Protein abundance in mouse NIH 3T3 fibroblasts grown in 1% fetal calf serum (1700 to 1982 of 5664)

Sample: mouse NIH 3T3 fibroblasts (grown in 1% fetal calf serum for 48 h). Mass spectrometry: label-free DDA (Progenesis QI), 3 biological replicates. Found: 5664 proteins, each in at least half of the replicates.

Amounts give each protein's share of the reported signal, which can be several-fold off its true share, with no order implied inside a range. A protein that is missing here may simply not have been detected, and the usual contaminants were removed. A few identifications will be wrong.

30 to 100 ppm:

| gene name | description |
| --- | --- |
| Aak1 | AP2-associated protein kinase 1 |
| Aarsd1 | Alanyl-tRNA editing protein Aarsd1 |
| Aatf | Protein AATF |
| Aco1 | Cytoplasmic aconitate hydratase |
| Acot3 | Acyl-coenzyme A thioesterase 3 |
| Acsl4 | Long-chain-fatty-acid--CoA ligase 4 |
| Adam9 | Disintegrin and metalloproteinase domain-containing protein 9 |
| Adh5 | Alcohol dehydrogenase class-3 |
| Adrm1 | Proteasomal ubiquitin receptor ADRM1 |
| Ago2 | Protein argonaute-2 |
| Ak3 | GTP:AMP phosphotransferase AK3, mitochondrial |
| Ak5 | Adenylate kinase isoenzyme 5 |
| Aldh1l1 | Cytosolic 10-formyltetrahydrofolate dehydrogenase |
| Aldh7a1 | Alpha-aminoadipic semialdehyde dehydrogenase |
| Aox3 | Aldehyde oxidase 3 |
| Ap2a1 | AP-2 complex subunit alpha-1 |
| Ap2b1 | AP-2 complex subunit beta |
| Ap2m1 | AP-2 complex subunit mu |
| Apaf1 | Apoptotic protease-activating factor 1 |
| Arfgap2 | ADP-ribosylation factor GTPase-activating protein 2 |
| Arhgap17 | Rho GTPase-activating protein 17 |
| Arhgef1 | Rho guanine nucleotide exchange factor 1 |
| Arhgef12 | Rho guanine nucleotide exchange factor 12 |
| Arhgef17 | Rho guanine nucleotide exchange factor 17 |
| Arid1b | AT-rich interactive domain-containing protein 1B |
| Arih1 | E3 ubiquitin-protein ligase ARIH1 |
| Arl8b | ADP-ribosylation factor-like protein 8B |
| Ass1 | Argininosuccinate synthase |
| Atad3a | ATPase family AAA domain-containing protein 3A |
| Atp1a4 | Sodium/potassium-transporting ATPase subunit alpha-4 |
| Atp1b3 | Sodium/potassium-transporting ATPase subunit beta-3 |
| Atp2b2 | Plasma membrane calcium-transporting ATPase 2 |
| Atp5me | ATP synthase F(0) complex subunit e, mitochondrial |
| Banf1 | Barrier-to-autointegration factor |
| Bod1l | Biorientation of chromosomes in cell division protein 1-like 1 |
| Brd2 | Bromodomain-containing protein 2 |
| Camsap1 | Calmodulin-regulated spectrin-associated protein 1 |
| Cbx1 | Chromobox protein homolog 1 |
| Ccdc47 | PAT complex subunit CCDC47 |
| Cd109 | CD109 antigen |
| Cd2ap | CD2-associated protein |
| Cdc42bpb | Serine/threonine-protein kinase MRCK beta |
| Cdh2 | Cadherin-2 |
| Cebpz | CCAAT/enhancer-binding protein zeta |
| Cep170b | Centrosomal protein of 170 kDa protein B |
| Cep55 | Centrosomal protein of 55 kDa |
| Chchd6 | MICOS complex subunit Mic25 |
| Chd5 | Chromodomain-helicase-DNA-binding protein 5 |
| Chlsn | Cholesin |
| Clpp | ATP-dependent Clp protease proteolytic subunit, mitochondrial |
| Cndp2 | Cytosolic non-specific dipeptidase |
| Cnot2 | CCR4-NOT transcription complex subunit 2 |
| Cnpy3 | Protein canopy homolog 3 |
| Cntln | Centlein |
| Cops2 | COP9 signalosome complex subunit 2 |
| Cops7a | COP9 signalosome complex subunit 7a |
| Cops8 | COP9 signalosome complex subunit 8 |
| Cox6c | Cytochrome c oxidase subunit 6C |
| Cpt2 | Carnitine O-palmitoyltransferase 2, mitochondrial |
| Crabp2 | Cellular retinoic acid-binding protein 2 |
| Crkl | Crk-like protein |
| Cryz | Quinone oxidoreductase |
| Csnk2a1 | Casein kinase II subunit alpha |
| Cttnbp2nl | CTTNBP2 N-terminal-like protein |
| Cwf19l2 | CWF19-like protein 2 |
| Cyfip1 | Cytoplasmic FMR1-interacting protein 1 |
| Cyfip2 | Cytoplasmic FMR1-interacting protein 2 |
| Dcaf8 | DDB1- and CUL4-associated factor 8 |
| Ddah2 | Putative hydrolase DDAH2 |
| Ddx27 | Probable ATP-dependent RNA helicase DDX27 |
| Ddx56 | Probable ATP-dependent RNA helicase DDX56 |
| Dhfr | Dihydrofolate reductase |
| Dhx36 | ATP-dependent DNA/RNA helicase DHX36 |
| Diaph1 | Protein diaphanous homolog 1 |
| Dnaja3 | DnaJ homolog subfamily A member 3, mitochondrial |
| Dnajb1 | DnaJ homolog subfamily B member 1 |
| Dpy30 | Protein dpy-30 homolog |
| Dst | Dystonin |
| Dvl2 | Segment polarity protein dishevelled homolog DVL-2 |
| Ehbp1l1 | EH domain-binding protein 1-like protein 1 |
| Eif2ak4 | eIF-2-alpha kinase GCN2 |
| Eml3 | Echinoderm microtubule-associated protein-like 3 |
| Eml4 | Echinoderm microtubule-associated protein-like 4 |
| Erbin | Erbin |
| Ercc3 | General transcription and DNA repair factor IIH helicase/translocase subunit XPB |
| Ero1a | ERO1-like protein alpha |
| Esyt2 | Extended synaptotagmin-2 |
| Exoc8 | Exocyst complex component 8 |
| F11r | Junctional adhesion molecule A |
| Fam81a | Protein FAM81A |
| Fbxo30 | F-box only protein 30 |
| Fhod1 | FH1/FH2 domain-containing protein 1 |
| Filip1l | Filamin A-interacting protein 1-like |
| Fosl2 | Fos-related antigen 2 |
| Ftl1 | Ferritin light chain 1 |
| Fto | Alpha-ketoglutarate-dependent dioxygenase FTO |
| Fxr2 | RNA-binding protein FXR2 |
| Galnt2 | Polypeptide N-acetylgalactosaminyltransferase 2 |
| Gcc2 | GRIP and coiled-coil domain-containing protein 2 |
| Gga1 | ADP-ribosylation factor-binding protein GGA1 |
| Glg1 | Golgi apparatus protein 1 |
| Gnao1 | Guanine nucleotide-binding protein G(o) subunit alpha |
| Gnas | Guanine nucleotide-binding protein G(s) subunit alpha isoforms short |
| Gnb3 | Guanine nucleotide-binding protein G(I)/G(S)/G(T) subunit beta-3 |
| Gnl2 | Nucleolar GTP-binding protein 2 |
| Golga5 | Golgin subfamily A member 5 |
| Grb10 | Growth factor receptor-bound protein 10 |
| Hgs | Hepatocyte growth factor-regulated tyrosine kinase substrate |
| Hivep2 | Transcription factor HIVEP2 |
| Hspa12b | Heat shock 70 kDa protein 12B |
| Hspb8 | Heat shock protein beta-8 |
| Idh3a | Isocitrate dehydrogenase [NAD] subunit alpha, mitochondrial |
| Ifi202 | Interferon-activable protein 202 |
| Igsf10 | Immunoglobulin superfamily member 10 |
| Impa1 | Inositol monophosphatase 1 |
| Impdh1 | Inosine-5'-monophosphate dehydrogenase 1 |
| IntS13 | Integrator complex subunit 13 |
| Ints7 | Integrator complex subunit 7 |
| Iqsec1 | IQ motif and SEC7 domain-containing protein 1 |
| Jund | Transcription factor JunD |
| Jup | Junction plakoglobin |
| Kif11 | Kinesin-like protein KIF11 |
| Kif16b | Kinesin-like protein KIF16B |
| Kif21a | Kinesin-like protein KIF21A |
| Kif2c | Kinesin-like protein KIF2C |
| Kif4 | Chromosome-associated kinesin KIF4 |
| Klc1 | Kinesin light chain 1 |
| Kmt2b | Histone-lysine N-methyltransferase 2B |
| Kmt2d | Histone-lysine N-methyltransferase 2D |
| Kpna3 | Importin subunit alpha-4 |
| Lamc1 | Laminin subunit gamma-1 |
| Lamp2 | Lysosome-associated membrane glycoprotein 2 |
| Lamtor3 | Ragulator complex protein LAMTOR3 |
| Lbh | Protein LBH |
| Lrrc41 | Leucine-rich repeat-containing protein 41 |
| Lrsam1 | E3 ubiquitin-protein ligase LRSAM1 |
| Lsm4 | U6 snRNA-associated Sm-like protein LSm4 |
| Luc7l | Putative RNA-binding protein Luc7-like 1 |
| Lypla2 | Acyl-protein thioesterase 2 |
| Lysmd2 | LysM and putative peptidoglycan-binding domain-containing protein 2 |
| M6pr | Cation-dependent mannose-6-phosphate receptor |
| Man2a2 | Alpha-mannosidase 2x |
| Map2k1 | Dual specificity mitogen-activated protein kinase kinase 1 |
| Map9 | Microtubule-associated protein 9 |
| Mbd3 | Methyl-CpG-binding domain protein 3 |
| Metap1 | Methionine aminopeptidase 1 |
| Mios | GATOR2 complex protein MIOS |
| Mmut | Methylmalonyl-CoA mutase, mitochondrial |
| Mrps28 | Small ribosomal subunit protein bS1m |
| Mrps35 | Small ribosomal subunit protein mS35 |
| Mrtfb | Myocardin-related transcription factor B |
| Msh2 | DNA mismatch repair protein Msh2 |
| Mtrex | Exosome RNA helicase MTR4 |
| Mvk | Mevalonate kinase |
| Myl1 | Myosin light chain 1/3, skeletal muscle isoform |
| Myo18a | Unconventional myosin-XVIIIa |
| Myo1e | Unconventional myosin-Ie |
| Myo5a | Unconventional myosin-Va |
| Myo5b | Unconventional myosin-Vb |
| Myo6 | Unconventional myosin-VI |
| Nav3 | Neuron navigator 3 |
| Ncapd2 | Condensin complex subunit 1 |
| Nenf | Neudesin |
| Nexn | Nexilin |
| Nfkb2 | Nuclear factor NF-kappa-B p100 subunit |
| Nherf1 | Na(+)/H(+) exchange regulatory cofactor NHE-RF1 |
| Nkrf | NF-kappa-B-repressing factor |
| Nob1 | RNA-binding protein NOB1 |
| Nop14 | Nucleolar protein 14 |
| Nop53 | Ribosome biogenesis protein NOP53 |
| Nploc4 | Nuclear protein localization protein 4 homolog |
| Nqo1 | NAD(P)H dehydrogenase [quinone] 1 |
| Nrde2 | Nuclear exosome regulator NRDE2 |
| Nucks1 | Nuclear ubiquitous casein and cyclin-dependent kinase substrate 1 |
| Nudcd2 | NudC domain-containing protein 2 |
| Nudcd3 | NudC domain-containing protein 3 |
| Nup35 | Nucleoporin NUP35 |
| Ola1 | Obg-like ATPase 1 |
| Opa1 | Dynamin-like GTPase OPA1, mitochondrial |
| P3h3 | Prolyl 3-hydroxylase 3 |
| Pafah1b2 | Platelet-activating factor acetylhydrolase IB subunit alpha2 |
| Pclaf | PCNA-associated factor |
| Pcyt1a | Choline-phosphate cytidylyltransferase A |
| Peak1 | Inactive tyrosine-protein kinase PEAK1 |
| Pes1 | Pescadillo homolog |
| Pfdn1 | Prefoldin subunit 1 |
| Pfdn6 | Prefoldin subunit 6 |
| Phf2 | Lysine-specific demethylase PHF2 |
| Pin4 | Peptidyl-prolyl cis-trans isomerase NIMA-interacting 4 |
| Pitpnb | Phosphatidylinositol transfer protein beta isoform |
| Ppp2r2a | Serine/threonine-protein phosphatase 2A 55 kDa regulatory subunit B alpha isoform |
| Ppp2r5a | Serine/threonine-protein phosphatase 2A 56 kDa regulatory subunit alpha isoform |
| Prdx3 | Thioredoxin-dependent peroxide reductase, mitochondrial |
| Prkab1 | 5'-AMP-activated protein kinase subunit beta-1 |
| Prkar1a | cAMP-dependent protein kinase type I-alpha regulatory subunit |
| Prkar2b | cAMP-dependent protein kinase type II-beta regulatory subunit |
| Prpf4 | U4/U6 small nuclear ribonucleoprotein Prp4 |
| Prpf6 | Pre-mRNA-processing factor 6 |
| Psmd11 | 26S proteasome non-ATPase regulatory subunit 11 |
| Ptprz1 | Receptor-type tyrosine-protein phosphatase zeta |
| Pttg1ip | Pituitary tumor-transforming gene 1 protein-interacting protein |
| Pus7 | Pseudouridylate synthase 7 homolog |
| Q8R3Y5 | Uncharacterized protein C19orf47 homolog |
| Qdpr | Dihydropteridine reductase |
| Rab11b | Ras-related protein Rab-11B |
| Rabgef1 | Rab5 GDP/GTP exchange factor |
| Rad21 | Double-strand-break repair protein rad21 homolog |
| Rae1 | mRNA export factor |
| Rai1 | Retinoic acid-induced protein 1 |
| Rap1b | Ras-related protein Rap-1b |
| Rbm26 | RNA-binding protein 26 |
| Rif1 | Telomere-associated protein RIF1 |
| Riok3 | Serine/threonine-protein kinase RIO3 |
| Rnmt | mRNA cap guanine-N(7) methyltransferase |
| Rpa1 | Replication protein A 70 kDa DNA-binding subunit |
| Rpap3 | RNA polymerase II-associated protein 3 |
| Rps6ka5 | Ribosomal protein S6 kinase alpha-5 |
| Rrp1b | Ribosomal RNA processing protein 1 homolog B |
| Rufy1 | RUN and FYVE domain-containing protein 1 |
| Sap130 | Histone deacetylase complex subunit SAP130 |
| Scamp3 | Secretory carrier-associated membrane protein 3 |
| Sdhb | Succinate dehydrogenase [ubiquinone] iron-sulfur subunit, mitochondrial |
| Sec13 | Protein SEC13 homolog |
| Sec62 | Translocation protein SEC62 |
| Senp7 | Sentrin-specific protease 7 |
| Septin14 | Septin-14 |
| Setdb1 | Histone-lysine N-methyltransferase SETDB1 |
| Sf3b4 | Splicing factor 3B subunit 4 |
| Sh2d3c | SH2 domain-containing protein 3C |
| Sh3glb1 | Endophilin-B1 |
| Skp1 | S-phase kinase-associated protein 1 |
| Slc16a1 | Monocarboxylate transporter 1 |
| Smc6 | Structural maintenance of chromosomes protein 6 |
| Snrnp40 | U5 small nuclear ribonucleoprotein 40 kDa protein |
| Snrpb2 | U2 small nuclear ribonucleoprotein B'' |
| Snx12 | Sorting nexin-12 |
| Snx2 | Sorting nexin-2 |
| Spag7 | Sperm-associated antigen 7 |
| Specc1 | Cytospin-B |
| Spr | Sepiapterin reductase |
| Srp54 | Signal recognition particle subunit SRP54 |
| Srprb | Signal recognition particle receptor subunit beta |
| Srsf10 | Serine/arginine-rich splicing factor 10 |
| Ssrp1 | FACT complex subunit SSRP1 |
| Stard13 | StAR-related lipid transfer protein 13 |
| Tacc2 | Transforming acidic coiled-coil-containing protein 2 |
| Tbc1d9b | TBC1 domain family member 9B |
| Tbcb | Tubulin-folding cofactor B |
| Tecr | Very-long-chain enoyl-CoA reductase |
| Tenm4 | Teneurin-4 |
| Thbs1 | Thrombospondin-1 |
| Thoc1 | THO complex subunit 1 |
| Timm50 | Mitochondrial import inner membrane translocase subunit TIM50 |
| Timm8a1 | Mitochondrial import inner membrane translocase subunit Tim8 A |
| Tjp2 | Tight junction protein 2 |
| Tmem42 | Transmembrane protein 42 |
| Tmem43 | Transmembrane protein 43 |
| Tnpo3 | Transportin-3 |
| Top2b | DNA topoisomerase 2-beta |
| Trio | Triple functional domain protein |
| Ttc1 | Tetratricopeptide repeat protein 1 |
| Tubgcp5 | Gamma-tubulin complex component 5 |
| Tulp3 | Tubby-related protein 3 |
| Twf1 | Twinfilin-1 |
| U2af1 | Splicing factor U2AF 35 kDa subunit |
| Ugp2 | UTP--glucose-1-phosphate uridylyltransferase |
| Ulk1 | Serine/threonine-protein kinase ULK1 |
| Usp9x | Ubiquitin carboxyl-terminal hydrolase 9X |
| Utp23 | rRNA-processing protein UTP23 homolog |
| Vac14 | Protein VAC14 homolog |
| Vps4b | Vacuolar protein sorting-associated protein 4B |
| Vrk1 | Serine/threonine-protein kinase VRK1 |
| Wdr3 | WD repeat-containing protein 3 |
| Wdr43 | WD repeat-containing protein 43 |
| Wiz | Protein Wiz |
| Ythdf1 | YTH domain-containing family protein 1 |
| Zc3h4 | Zinc finger CCCH domain-containing protein 4 |
| Zeb1 | Zinc finger E-box-binding homeobox 1 |
| Zmym4 | Zinc finger MYM-type protein 4 |
| Znf800 | Zinc finger protein 800 |
| Zwint | Outer kinetochore KNL1 complex subunit ZWINT |
| Zzef1 | Zinc finger ZZ-type and EF-hand domain-containing protein 1 |
| Zzz3 | ZZ-type zinc finger-containing protein 3 |